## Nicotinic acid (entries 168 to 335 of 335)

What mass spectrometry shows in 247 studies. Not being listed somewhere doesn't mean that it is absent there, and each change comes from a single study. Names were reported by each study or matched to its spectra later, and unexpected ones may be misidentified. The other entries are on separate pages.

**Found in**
- edible part (Prunus persica)  1 study
- cultured cells (Pseudomonas aeruginosa)  1 study
- edible part (Pyrus communis)  1 study
- hippocampus (Rattus norvegicus)  1 study
- duodenum (Rattus norvegicus)  1 study
- ileum (Rattus norvegicus)  1 study
- amniotic fluid (Rattus norvegicus)  1 study
- liver (Rattus norvegicus)  1 study
- esophageal epithelium (Rattus norvegicus)  1 study
- colon (Rattus norvegicus)  1 study
- brown adipose tissue (Rattus norvegicus)  1 study
- white adipose tissue (Rattus norvegicus)  1 study
- urine (Rattus norvegicus)  1 study
- cerebral cortex (Rattus norvegicus)  1 study
- bone mesenchymal stem cells (Rattus norvegicus)  1 study
- cultured cells (Salmonella enterica subsp. enterica serovar Typhimurium)  1 study
- leaf (Sisymbrium officinale)  1 study
- ovary (Solanum lycopersicum)  1 study
- seed (Solanum lycopersicum with Solanum pimpinellifolium)  1 study
- edible part (Solanum lycopersicum)  1 study
- fruit (Solanum lycopersicum)  1 study
- edible part (Solanum tuberosum)  1 study
- edible part (Spinacia oleracea)  1 study
- cultured cells (Staphylococcus aureus)  1 study
- cultured cells (Streptococcus gordonii)  1 study
- cultured cells (Streptococcus oralis)  1 study
- feces (Sus scrofa)  1 study
- feces (Sus scrofa with Escherichia coli)  1 study
- cultured cells (Symbiodinium microadriaticum)  1 study
- blood plasma (Tamiasciurus hudsonicus)  1 study
- cultured cells (Toxoplasma gondii)  1 study
- tachyzoites (Toxoplasma gondii)  1 study
- flag leaf (Triticum aestivum)  1 study
- cultured cells (Veillonella parvula)  1 study
- seed (Vigna unguiculata)  1 study
- endosperm (Zea mays)  1 study
- shoot (Zea mays)  1 study
- edible part (Zea mays)  1 study
- kernel (Zea mays)  1 study
- gut (microbial community with Mus musculus)  1 study
- small intestine contents (microbial community with Mus musculus)  1 study
- cecal contents (microbial community with Mus musculus)  1 study
- vinegar (microbial community)  1 study
- dental plaque (microbial community with Homo sapiens)  1 study
- cecal microbiota (microbial community)  1 study
- feces (microbial community with Mus musculus)  1 study
- feces (microbial community with Canis lupus familiaris)  1 study
- small intestine lumen (microbial community with Homo sapiens)  1 study
- stool (microbial community with Homo sapiens)  1 study
- cultured cells (microbial community)  1 study
- surface seawater (microbial community)  1 study
- deep chlorophyll maximum (microbial community)  1 study
- seawater (microbial community)  1 study

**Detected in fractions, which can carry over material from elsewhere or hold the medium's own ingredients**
- cultured cells, culture medium (Escherichia coli)  2 studies
- culture medium (Mus musculus)  2 studies
- cultured cells, culture medium (Acinetobacter johnsonii)  1 study
- cultured cells, culture medium (Acinetobacter radioresistens)  1 study
- cultured cells, culture medium (Acutalibacter muris)  1 study
- cultured cells, culture medium (Akkermansia muciniphila)  1 study
- egg, polar extract (Apis mellifera)  1 study
- cultured cells, culture medium (Bacteroides caecimuris)  1 study
- cultured cells, culture medium (Bifidobacterium animalis)  1 study
- cultured cells, culture medium (Blautia coccoides)  1 study
- cultured cells, culture medium (Clostridium innocuum)  1 study
- cultured cells, culture medium (Eggerthella lenta)  1 study
- cultured cells, culture medium (Enterocloster clostridioformis)  1 study
- cultured cells, culture medium (Enterococcus faecalis)  1 study
- cultured cells, culture medium (Flavonifractor plautii)  1 study
- cardiac fibroblasts, culture medium (Homo sapiens)  1 study
- culture medium (Homo sapiens)  1 study
- erythrocyte culture medium, culture medium (Homo sapiens)  1 study
- erythrocyte culture medium, culture medium (Homo sapiens with Babesia divergens)  1 study
- lymphoblastoid cell lines, culture medium (Homo sapiens)  1 study
- cultured cells, culture medium (Limosilactobacillus reuteri)  1 study
- cultured cells, culture medium (Muribaculum intestinale)  1 study
- skeletal muscle, mitochondrial matrix (Mus musculus)  1 study
- skeletal muscle, extramitochondrial buffer (Mus musculus)  1 study
- skeletal muscle, mitochondria (Mus musculus)  1 study
- cultured cells, culture medium (Turicimonas muris)  1 study
- cultured cells, culture medium (Veillonella parvula)  1 study
- reactor water, culture medium (microbial community)  1 study

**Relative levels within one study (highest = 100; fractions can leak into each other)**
- Canis lupus familiaris: colon 100, rectum 94, ileum 89, duodenum 4

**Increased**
- Rickettsia parkeri infection (4 days) vs mock-infected — human A549 cells — 6.5-fold (n=5)
- type 1 diabetes (hyperglycemic) vs non-diabetic — blood plasma of non-obese diabetic (NOD) mice — 1.6-fold (n=30)
- ketogenic diet vs standard diet — blood plasma of AOM/DSS colorectal cancer model mice with a humanized gut microbiome — 1.6-fold (n=7)
- cecal ligation and puncture vs sham surgery, both gavaged with 13C-serine — serum of adult mice after cecal ligation and puncture vs serum of adult mice after sham surgery — 27-fold (n=4)
- simplified microbiota colonization vs germ-free — cecum content of 12-week-old mice — 120-fold (n=8)
- SPF microbiota colonization vs germ-free — cecum content of 12-week-old mice — 70-fold (n=7)
- fiber-rich diet vs fiber-free diet — cecal contents of specific-pathogen-free female BALB/c mice — 2.8-fold (n=4)
- fiber-rich vs fiber-free diet, both colonized with 14SM — cecal contents of BALB/c mice colonized with a 14-member synthetic human gut microbiota — 3.3-fold (n=4)
- 9 Gy irradiation vs not irradiated, both after saline infusion — colon of mice — 22-fold (n=4)
- 11 Gy irradiation vs not irradiated, both after saline infusion — colon of mice — 28-fold (n=4)
- VISA mutant 3 vs parent strain MM66 — cells of Staphylococcus aureus hVISA strain MM66 — 3.4-fold (n=3)
- MMV397264 vs DMSO — trophozoite-stage Plasmodium falciparum 3D7 parasites in cultured human red blood cells — 2-fold (n=4)
- OSM-S-313 vs DMSO — trophozoite-stage Plasmodium falciparum 3D7 parasites in cultured human red blood cells — 1.8-fold (n=4)
- Babesia divergens infection vs uninfected — culture supernatant of human A+ erythrocyte cultures — 3.4-fold (n=5)
- Escherichia coli colonization vs germ-free — feces of germ-free C57BL/6 mice — quantified only in E. coli (n=3)
- week 2 vs week 1 after diagnosis — stool of people with primary Clostridioides difficile infection — 1.7-fold (n=46)
- week 4 vs week 1 after diagnosis — stool of people with primary Clostridioides difficile infection — 2.1-fold (n=36)
- age 2 months vs birth — feces of infants and young children — 2.4-fold (n=40)
- age 6 months vs birth — feces of infants and young children — 2.6-fold (n=40)
- age 24 months vs birth — feces of infants and young children — 4.2-fold (n=40)
- DSS plus GOS and L. reuteri vs DSS alone — feces of 8-week-old male C57BL/6 mice — 2.2-fold (n=6)
- Altered Schaedler flora colonization vs germ-free — feces of adult male C57BL/6 mice — 50-fold (n=6)
- specific pathogen free microbiota vs germ-free — feces of adult male C57BL/6 mice — 120-fold (n=6)
- Altered Schaedler Flora colonization vs germ-free — feces of adult C57BL/6 mice — 21-fold (n=7)
- specific-pathogen-free microbiota vs germ-free — feces of adult C57BL/6 mice — 18-fold (n=6)
- atovaquone (10x IC50, 2.5 h) vs untreated, drug-sensitive D6 strain — trophozoite-stage Plasmodium falciparum-infected human red blood cells — 1.8-fold (n=3)
- cecal ligation and puncture sepsis (24 h) vs sham, both given vehicle — kidney of adult mice — 8.1-fold (n=3)
- cecal ligation and puncture sepsis (24 h) vs sham, both given 12C-serine — kidney of adult mice — 4.4-fold (n=4)
- blue LED (470 nm) vs white fluorescent light, 1 day at 300 µmol/(m2 s) — third leaf of red leaf lettuce (cv. Banchu Red Fire) seedlings grown hydroponically — 3-fold (n=4)
- green LED (524 nm) vs white fluorescent light, 1 day at 300 µmol/(m2 s) — third leaf of red leaf lettuce (cv. Banchu Red Fire) seedlings grown hydroponically — 2.3-fold (n=5)
- early imbibition at 25°C (12 h) vs dry seeds — seeds of Lens culinaris cv. Anicia — 2.3-fold (n=3)
- early imbibition at 30°C (8 h) vs dry seeds — seeds of Lens culinaris cv. Anicia — 3.1-fold (n=3)
- nitrogen deficiency vs nitrogen sufficient, both well watered — shoots of Arabidopsis thaliana accession Col-0 — 1.7-fold (n=6)
- combined drought and nitrogen deficiency vs well watered nitrogen sufficient — shoots of Arabidopsis thaliana accession Col-0 — 2.2-fold (n=8)
- mild drought vs well watered, both nitrogen sufficient — shoots of Arabidopsis thaliana accession Bur-0 — 1.7-fold (n=7)
- nitrogen deficiency vs nitrogen sufficient, both well watered — shoots of Arabidopsis thaliana accession Bur-0 — 1.9-fold (n=7); this study has 3 more such comparisons
- 20 min vs 0 min of incubation with 2.4 µM palmitic acid — mitochondria isolated from skeletal muscle of female C57BL/6J mice, incubated in vitro with substrates — 2.6-fold (n=5)
- 20 min vs 0 min of incubation with 9.6 µM palmitic acid — mitochondria isolated from skeletal muscle of female C57BL/6J mice, incubated in vitro with substrates — 2-fold (n=5)
- pasture-finished vs grain-finished — cooked pectoralis profundus muscle of Black Angus cattle — 4.3-fold (n=18)
- cows with metritis vs matched cows without metritis, on the day of metritis diagnosis — uterine fluid of Holstein dairy cows — 2.2-fold (n=52)
- CLP sepsis (24 h) vs sham surgery, both given serine — white adipose tissue of mice — 11-fold (n=4)
- fasting for 4 hours vs fed ad libitum — whole Caenorhabditis elegans worms — 1.6-fold (n=3)

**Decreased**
- chronic 1% CCl4 vs olive oil control — serum of adult mice — 1.5-fold (n=6)
- 24 h fasted vs fed, both saline-treated — serum of adult male mice — 2.1-fold (n=4)
- BPTES@MNT/PGA-coated titanium vs plain titanium — primary bone mesenchymal stem cells of young male rats cultured on titanium substrates — 1.6-fold (n=3)
- vancomycin vs placebo, both on high-fat diet — cecal contents of 129S1/SvImJ mice — 5.5-fold (n=4)
- vancomycin vs placebo, both on high-fat diet — cecal contents of 129S6/SvEvTac mice — 3.1-fold (n=4)
- metronidazole vs placebo, both on high-fat diet — cecal contents of C57BL/6J mice — 2.5-fold (n=4)
- vancomycin vs placebo, both on high-fat diet — cecal contents of C57BL/6J mice — 9.4-fold (n=4)
- wild-type C. difficile R20291 infection vs uninfected — cecal contents of gnotobiotic Swiss Webster mice colonized with B. thetaiotaomicron, C. sporogenes and E. coli — 2.8-fold (n=4)
- wild-type vs toxin-deficient C. difficile R20291 infection — cecal contents of gnotobiotic Swiss Webster mice colonized with B. thetaiotaomicron, C. sporogenes and E. coli — 3.2-fold (n=5)
- amoxicillin vs vehicle — luminal contents of the cecum of C57BL/6 mice — 9.8-fold (n=6)
- amoxicillin vs vehicle — luminal contents of the colon of C57BL/6 mice — 8-fold (n=5)
- LPM virulence-inducing medium (4 h) vs LB rich medium — Salmonella Typhimurium ATCC 14028 cells grown in Luria-Bertani medium — 5-fold (n=3)
- LPM virulence-inducing medium (20 h) vs LB rich medium — Salmonella Typhimurium ATCC 14028 cells grown in Luria-Bertani medium — 3.6-fold (n=3)
- 5% D-tagatose vs no D-tagatose, both with 0.2% glucose — Streptococcus gordonii DL1 cells grown in chemically defined medium with 0.2% glucose — 1.9-fold (n=4)
- Clostridium innocuum culture vs uninoculated medium — culture supernatant of Clostridium innocuum grown anaerobically in modified BHI broth vs uninoculated modified BHI broth processed like culture supernatants — 1.9-fold (n=4)
- Limosilactobacillus reuteri culture vs uninoculated medium — culture supernatant of Lactobacillus reuteri grown anaerobically in modified BHI broth vs uninoculated modified BHI broth processed like culture supernatants — 2.5-fold (n=4)
- Enterococcus faecalis culture vs uninoculated medium — culture supernatant of Enterococcus faecalis grown anaerobically in modified BHI broth vs uninoculated modified BHI broth processed like culture supernatants — 2.3-fold (n=4)
- 6 h after SAM withdrawal vs 0 h — SAM1 SAM2 double-knockout Saccharomyces cerevisiae cells (CEN.PK) — 2.9-fold (n=3)
- curcumin vs untreated, 24 h anaerobic growth in TSB — Porphyromonas gingivalis ATCC 33277 cells grown in TSB — 1.6-fold (n=3)
- 48 h vs 6 h of growth in Mega medium — anaerobic liquid cultures of Fusobacterium nucleatum (cells and medium) — 1.9-fold (n=3)
- medium conditioned 24 h by pulmonary artery smooth muscle cells vs fresh growth medium — complete vascular smooth muscle cell growth medium vs complete vascular smooth muscle cell growth medium, not exposed to cells — 2.6-fold (n=3)
- amoxicillin vs vehicle — luminal contents of the distal small intestine of C57BL/6 mice — 59-fold (n=6)
- clindamycin with placebo (days 26-28) vs baseline — feces of healthy adult domestic shorthair cats — 3.3-fold (n=8)
- clindamycin with synbiotic (days 26-28) vs baseline — feces of healthy adult domestic shorthair cats — 2.6-fold (n=8)
- Crohn's disease vs non-IBD controls — human stool samples — 1.7-fold (n=56)
- ulcerative colitis vs non-IBD controls — human stool samples — 1.7-fold (n=56)
- exclusive enteral nutrition diet vs omnivore diet — stool of healthy adult volunteers — 3.9-fold (n=10)
- colorectal cancer vs healthy controls — human feces — 1.6-fold (n=30)
- high-cellulose purified diet vs low-fiber purified diet, both with anti-PD-1 — feces of female C57BL/6J mice bearing subcutaneous tumors — 3.2-fold (n=6)
- high temperature vs control temperature, 7 days — flag leaves of stay-green bread wheat genotype — 2.1-fold (n=6)
- high temperature vs control temperature, 10 days — flag leaves of stay-green bread wheat genotype — 1.6-fold (n=6)
- 8 days vs 0 days of storage, water control — fruit of apricot cultivar Chuanzhihong stored at 25 °C — 3-fold (n=3)
- MGB30 (24 h) vs untreated — human HCT-116 colorectal cancer cells — 2.5-fold (n=4)
- CHCHD10 S55L mutant vs wild type at 125 days — heart tissue of mice — 1.8-fold (n=6)
- chronic 10% CCl4 vs olive oil control — liver of mice — 2-fold (n=6)
- CSF1-Fc vs saline, both after 24 h fast — liver of adult male C57BL/6J mice — 2-fold (n=4)
- amoxicillin vs vehicle — luminal contents of the mid small intestine of C57BL/6 mice — 83-fold (n=6)
- maturity period vs expansion period — mother bulbs of field-grown Corydalis yanhusuo — 3-fold (n=3)
- procera mutant vs wild type, 2 days after anthesis, no pollination — ovaries of Micro-Tom tomato plants — 1.6-fold (n=6)
- amoxicillin vs vehicle — luminal contents of the proximal small intestine of C57BL/6 mice — 31-fold (n=6)
- maturity period vs expansion period — son bulbs of field-grown Corydalis yanhusuo — 3-fold (n=3)
- sodium fluoroacetate (500 µM, 3 d) vs solvent control — Toxoplasma gondii tachyzoites grown in human myotube cultures and filter-purified — 1.7-fold (n=3)

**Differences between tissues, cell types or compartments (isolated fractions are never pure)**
- ileum vs duodenum — intestinal contents of healthy adult dogs — 15-fold higher (n=6)
- 175 m vs deep chlorophyll maximum — suspended particulate matter from the North Pacific Subtropical Gyre collected on 0.2 um filters — 2.1-fold lower (n=33)